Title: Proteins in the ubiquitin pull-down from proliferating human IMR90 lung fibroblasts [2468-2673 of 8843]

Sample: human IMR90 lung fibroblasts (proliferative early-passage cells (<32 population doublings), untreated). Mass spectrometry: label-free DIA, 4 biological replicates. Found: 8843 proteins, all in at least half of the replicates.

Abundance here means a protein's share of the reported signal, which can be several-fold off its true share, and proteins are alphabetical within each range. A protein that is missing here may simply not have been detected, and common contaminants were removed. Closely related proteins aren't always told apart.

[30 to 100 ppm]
AP2-associated protein kinase 1 (AAK1) [A0A096LP25]; L-aminoadipate-semialdehyde dehydrogenase-phosphopantetheinyl transferase (AASDHPPT) [Q9NRN7]; Abl interactor 1 (ABI1) [Q8IZP0]; Arf-GAP with coiled-coil, ANK repeat and PH domain-containing protein 2 (ACAP2) [Q15057]; Acyl-coenzyme A thioesterase 13 (ACOT13) [Q9NPJ3]; Peroxisomal acyl-coenzyme A oxidase 3 (ACOX3) [O15254]; Long-chain-fatty-acid--CoA ligase 4 (ACSL4) [O60488]; Disintegrin and metalloproteinase domain-containing protein 10 (ADAM10) [O14672].
Disintegrin and metalloproteinase domain-containing protein 9 (ADAM9) [Q13443]; Gamma-adducin (ADD3) [Q9UEY8]; ADP-ribosylhydrolase ARH3 (ADPRS) [Q9NX46]; Axin interactor, dorsalization-associated protein (AIDA) [Q96BJ3]; GTP:AMP phosphotransferase AK3, mitochondrial (AK3) [Q9UIJ7]; A-kinase anchor protein 13 (AKAP13) [Q12802]; Aldo-keto reductase family 1 member C2 (AKR1C2) [P52895]; Aldehyde dehydrogenase, mitochondrial (ALDH2) [P05091].
Anthrax toxin receptor 2 (ANTXR2) [P58335]; Protein APCDD1-like (APCDD1L) [Q8NCL9]; ADP-ribosylation factor GTPase-activating protein 1 (ARFGAP1) [Q8N6T3]; Armadillo repeat-containing protein 1 (ARMC1) [Q9NVT9]; Armadillo repeat-containing X-linked protein 3 (ARMCX3) [Q9UH62]; Copper transport protein ATOX1 (ATOX1) [O00244]; Beta-1,4-galactosyltransferase 1 (B4GALT1) [P15291]; Core-binding factor subunit beta (CBFB) [Q13951].
Cystathionine beta-synthase (CBS) [P35520]; Cyclin-Y (CCNY) [Q8ND76]; Cell division cycle 5-like protein (CDC5L) [Q99459]; Cell surface hyaluronidase CEMIP2 (CEMIP2) [Q9UHN6]; Centrosomal protein of 41 kDa (CEP41) [Q9BYV8]; Charged multivesicular body protein 4b (CHMP4B) [Q9H444]; Calcineurin B homologous protein 1 (CHP1) [Q99653]; Cytosolic iron-sulfur assembly component 3 (CIAO3) [Q9H6Q4].
Anamorsin (CIAPIN1) [Q6FI81]; Protein CIP2A (CIP2A) [Q8TCG1]; Mitochondrial disaggregase (CLPB) [Q9H078]; Clathrin light chain B (CLTB) [P09497]; Cap-specific mRNA (nucleoside-2'-O-)-methyltransferase 1 (CMTR1) [Q8N1G2]; COMM domain-containing protein 2 (COMMD2) [Q86X83]; Coronin-7 (CORO7) [P57737]; Pre-mRNA-splicing factor CWC22 homolog (CWC22) [Q9HCG8].
Dynactin subunit 4 (DCTN4) [Q9UJW0]; Sphingolipid delta(4)-desaturase DES1 (DEGS1) [O15121]; ATP-dependent RNA helicase DHX30 (DHX30) [Q7L2E3]; Probable ATP-dependent RNA helicase DHX34 (DHX34) [Q14147]; Very long chain fatty acid elongase 5 (ELOVL5) [Q9NYP7]; ER membrane protein complex subunit 10 (EMC10) [Q5UCC4]; Ribosomal RNA small subunit methyltransferase NEP1 (EMG1) [Q92979]; Echinoderm microtubule-associated protein-like 2 (EML2) [O95834].
Band 4.1-like protein 3 (EPB41L3) [Q9Y2J2]; Exocyst complex component 6 (EXOC6) [Q8TAG9]; Exosome complex component RRP41 (EXOSC4) [Q9NPD3]; Acyl-CoA 6-desaturase (FADS2) [O95864]; Oxaloacetate tautomerase FAHD1, mitochondrial (FAHD1) [Q6P587]; Constitutive coactivator of PPAR-gamma-like protein 1 (FAM120A) [Q9NZB2]; Protein FAM210B, mitochondrial (FAM210B) [Q96KR6]; F-box only protein 9 (FBXO9) [Q9UK97].
Peptidyl-prolyl cis-trans isomerase FKBP11 (FKBP11) [Q9NYL4]; GTPase-activating protein and VPS9 domain-containing protein 1 (GAPVD1) [Q14C86]; Glutamine amidotransferase-like class 1 domain-containing protein 1 (GATD1) [Q8NB37]; Glutamine amidotransferase-like class 1 domain-containing protein 3, mitochondrial (GATD3) [P0DPI2]; GRIP and coiled-coil domain-containing protein 2 (GCC2) [Q8IWJ2]; GDP-D-glucose phosphorylase 1 (GDPGP1) [Q6ZNW5]; Elongation factor G, mitochondrial (GFM1) [Q96RP9]; ADP-ribosylation factor-binding protein GGA3 (GGA3) [Q9NZ52].
Vitamin K-dependent gamma-carboxylase (GGCX) [P38435]; Growth hormone-inducible transmembrane protein (GHITM) [Q9H3K2]; Guanine nucleotide-binding protein G(i) subunit alpha-3 (GNAI3) [P08754]; Golgi membrane protein 1 (GOLM1) [Q8NBJ4]; G-protein-signaling modulator 1 (GPSM1) [Q86YR5]; Glutathione peroxidase 7 (GPX7) [Q96SL4]; Gasdermin-E (GSDME) [O60443]; Glycogen synthase kinase-3 alpha (GSK3A) [P49840].
Glutathione S-transferase theta-2B (GSTT2B) [P0CG30]; Probable helicase with zinc finger domain (HELZ) [P42694]; HIG1 hypoxia inducible domain family member 1A (HIGD1A) [C9JNU6]; Porphobilinogen deaminase (HMBS) [P08397]; Heat shock 70 kDa protein 13 (HSPA13) [P48723]; Heat shock 70 kDa protein 14 (HSPA14) [Q0VDF9]; Protein-S-isoprenylcysteine O-methyltransferase (ICMT) [O60725]; Alpha-L-iduronidase (IDUA) [P35475].
Gamma-interferon-inducible protein 16 (IFI16) [Q16666]; Iron-responsive element-binding protein 2 (IREB2) [P48200]; Probable E3 ubiquitin-protein ligase IRF2BPL (IRF2BPL) [Q9H1B7]; Isochorismatase domain-containing protein 1 (ISOC1) [Q96CN7]; Inosine triphosphate pyrophosphatase (ITPA) [Q9BY32]; Inositol 1,4,5-trisphosphate-gated calcium channel ITPR2 (ITPR2) [Q14571]; Kinesin-like protein KIF7 (KIF7) [Q2M1P5]; Kinesin light chain 2 (KLC2) [Q9H0B6].
Kynurenine--oxoglutarate transaminase 3 (KYAT3) [Q6YP21]; Leucine--tRNA ligase, mitochondrial (LARS2) [Q15031]; Leukocyte receptor cluster member 8 (LENG8) [Q96PV6]; Lon protease homolog 2, peroxisomal (LONP2) [Q86WA8]; Lysophospholipid acyltransferase 5 (LPCAT3) [Q6P1A2]; Volume-regulated anion channel subunit LRRC8A (LRRC8A) [Q8IWT6]; Acyl-protein thioesterase 1 (LYPLA1) [O75608]; Core histone macro-H2A.2 (MACROH2A2) [Q9P0M6].
Mitogen-activated protein kinase 3 (MAPK3) [P27361]; MARVEL domain-containing protein 1 (MARVELD1) [Q9BSK0]; Nucleotidyltransferase MB21D2 (MB21D2) [Q8IYB1]; HCG1818442, isoform CRA_a (MCRIP1) [I3L4Q0]; Alpha-1,3-mannosyl-glycoprotein 2-beta-N-acetylglucosaminyltransferase (MGAT1) [P26572]; [F-actin]-monooxygenase MICAL1 (MICAL1) [Q8TDZ2]; [F-actin]-monooxygenase MICAL3 (MICAL3) [Q7RTP6]; Large ribosomal subunit protein uL1m (MRPL1) [Q9BYD6].
Large ribosomal subunit protein uL15m (MRPL15) [Q9P015]; Large ribosomal subunit protein uL16m (MRPL16) [Q9NX20]; Large ribosomal subunit protein bL21m (MRPL21) [Q7Z2W9]; Large ribosomal subunit protein bL28m (MRPL28) [Q13084]; Large ribosomal subunit protein mL38 (MRPL38) [Q96DV4]; Small ribosomal subunit protein bS16m (MRPS16) [Q9Y3D3]; Small ribosomal subunit protein uS17m (MRPS17) [Q9Y2R5]; Small ribosomal subunit protein mS26 (MRPS26) [Q9BYN8].
NADH-ubiquinone oxidoreductase chain 2 (MT-ND2) [P03891]; Unconventional myosin-X (MYO10) [Q9HD67]; Mitotic-spindle organizing protein 2B (MZT2B) [Q6NZ67]; NADH dehydrogenase [ubiquinone] 1 beta subcomplex subunit 5, mitochondrial (NDUFB5) [O43674]; NHL repeat-containing protein 2 (NHLRC2) [Q8NBF2]; Omega-amidase NIT2 (NIT2) [Q9NQR4]; Neurogenic locus notch homolog protein 2 (NOTCH2) [Q04721]; COUP transcription factor 2 (NR2F2) [P24468].
GTPase NRas (NRAS) [P01111]; Cytosolic purine 5'-nucleotidase (NT5C2) [A0A6Q8PHP0]; Neurotrimin (NTM) [Q9P121]; Nuclear pore complex protein Nup107 (NUP107) [P57740]; Nuclear pore complex protein Nup205 (NUP205) [Q92621]; Nucleoporin Nup43 (NUP43) [Q8NFH3]; Nuclear pore complex protein Nup50 (NUP50) [Q9UKX7]; Nucleoporin p54 (NUP54) [Q7Z3B4].
Nucleoredoxin (NXN) [Q6DKJ4]; Oxysterol-binding protein-related protein 1 (OSBPL1A) [Q9BXW6]; Mitochondrial inner membrane protein OXA1L (OXA1L) [Q15070]; Mitochondrial import inner membrane translocase subunit TIM16 (PAM16) [Q9Y3D7]; Pyruvate carboxylase, mitochondrial (PC) [P11498]; Peroxisomal membrane protein 11B (PEX11B) [O96011]; Prefoldin subunit 5 (PFDN5) [Q99471]; Serine/threonine-protein phosphatase PGAM5, mitochondrial (PGAM5) [Q96HS1].
Phosphatidylinositol 4-kinase alpha (PI4KA) [P42356]; Phosphatidylinositol 4-phosphate 3-kinase C2 domain-containing subunit alpha (PIK3C2A) [O00443]; Pleckstrin homology domain-containing family A member 2 (PLEKHA2) [Q9HB19]; Protein O-glucosyltransferase 3 (POGLUT3) [Q7Z4H8]; DNA-directed RNA polymerase II subunit RPB2 (POLR2B) [P30876]; Protein O-mannosyl-transferase 2 (POMT2) [Q9UKY4]; Putative beta-actin-like protein 3 (POTEKP) [Q9BYX7]; Peptidyl-prolyl cis-trans isomerase-like 1 (PPIL1) [Q9Y3C6].
Protein phosphatase 1F (PPM1F) [P49593]; Proteasome assembly chaperone 2 (PSMG2) [Q969U7]; Proline-serine-threonine phosphatase-interacting protein 2 (PSTPIP2) [Q9H939]; Prostaglandin E synthase 2 (PTGES2) [Q9H7Z7]; Tyrosine-protein phosphatase non-receptor type 12 (PTPN12) [Q05209]; Tyrosine-protein phosphatase non-receptor type 9 (PTPN9) [P43378]; Peroxidasin homolog (PXDN) [Q92626]; Dihydropteridine reductase (QDPR) [P09417].
Rab11 family-interacting protein 5 (RAB11FIP5) [A0A1B0GTL5]; Rab GTPase-binding effector protein 1 (RABEP1) [Q15276]; Geranylgeranyl transferase type-2 subunit beta (RABGGTB) [P53611]; DNA repair protein RAD50 (RAD50) [Q92878]; Ran-binding protein 3 (RANBP3) [Q9H6Z4]; Ras GTPase-activating protein 1 (RASA1) [P20936]; RAB11-binding protein RELCH (RELCH) [Q9P260]; RANBP2-like and GRIP domain-containing protein 5/6 (RGPD5) [Q99666].
Ribosomal protein uL30-like (RPL7L1) [Q6DKI1]; Ras-related GTP-binding protein A (RRAGA) [Q7L523]; U4/U6.U5 tri-snRNP-associated protein 1 (SART1) [O43290]; 45 kDa calcium-binding protein (SDF4) [Q9BRK5]; Endophilin-B2 (SH3GLB2) [Q9NR46]; Sigma non-opioid intracellular receptor 1 (SIGMAR1) [Q99720]; Monocarboxylate transporter 1 (SLC16A1) [P53985]; Metal cation symporter ZIP14 (SLC39A14) [Q15043].
Mothers against decapentaplegic homolog 2 (SMAD2) [Q15796]; SWI/SNF-related matrix-associated actin-dependent regulator of chromatin subfamily A member 2 (SMARCA2) [P51531]; SWI/SNF-related matrix-associated actin-dependent regulator of chromatin subfamily A member 5 (SMARCA5) [O60264]; Sorting nexin-17 (SNX17) [Q15036]; Serine palmitoyltransferase 2 (SPTLC2) [O15270]; Sulfide:quinone oxidoreductase, mitochondrial (SQOR) [Q9Y6N5]; Signal transducing adapter molecule 1 (STAM) [Q92783]; Metalloreductase STEAP3 (STEAP3) [Q658P3].
Serine/threonine-protein kinase 24 (STK24) [Q9Y6E0]; Syntaxin-4 (STX4) [Q12846]; Syntaxin-binding protein 1 (STXBP1) [P61764]; Syntaxin-binding protein 3 (STXBP3) [O00186]; Synaptogyrin-2 (SYNGR2) [O43760]; Tubulin-specific chaperone E (TBCE) [Q15813]; F-box-like/WD repeat-containing protein TBL1XR1 (TBL1XR1) [Q9BZK7]; THO complex subunit 6 (THOC6) [Q86W42].
Thymocyte nuclear protein 1 (THYN1) [Q9P016]; Transmembrane emp24 domain-containing protein 1 (TMED1) [Q13445]; Transmembrane emp24 domain-containing protein 7 (TMED7) [Q9Y3B3]; Transmembrane protein 11, mitochondrial (TMEM11) [P17152]; Transmembrane protein 87A (TMEM87A) [Q8NBN3]; Thioredoxin-related transmembrane protein 4 (TMX4) [Q9H1E5]; Tensin-3 (TNS3) [Q68CZ2]; Mitochondrial import receptor subunit TOM5 homolog (TOMM5) [Q8N4H5].
Trafficking protein particle complex subunit 8 (TRAPPC8) [Q9Y2L5]; tRNA-splicing endonuclease subunit Sen34 (TSEN34) [Q9BSV6]; Pre-rRNA-processing protein TSR1 homolog (TSR1) [Q2NL82]; Ubiquitin-conjugating enzyme E2 S (UBE2S) [Q16763]; Ceramide glucosyltransferase (UGCG) [Q16739]; Ubiquitin carboxyl-terminal hydrolase 36 (USP36) [Q9P275]; Ubiquitin carboxyl-terminal hydrolase 9X (USP9X) [Q93008]; Vacuolar ATPase assembly integral membrane protein VMA21 (VMA21) [Q3ZAQ7].
Vacuolar protein sorting-associated protein 16 homolog (VPS16) [Q9H269]; Actin-binding protein WASF2 (WASF2) [Q9Y6W5]; Ribosome biogenesis protein WDR12 (WDR12) [Q9GZL7]; Serine/threonine-protein kinase WNK1 (WNK1) [Q9H4A3]; Zinc finger FYVE domain-containing protein 26 (ZFYVE26) [Q68DK2]; Zinc finger Ran-binding domain-containing protein 2 (ZRANB2) [O95218].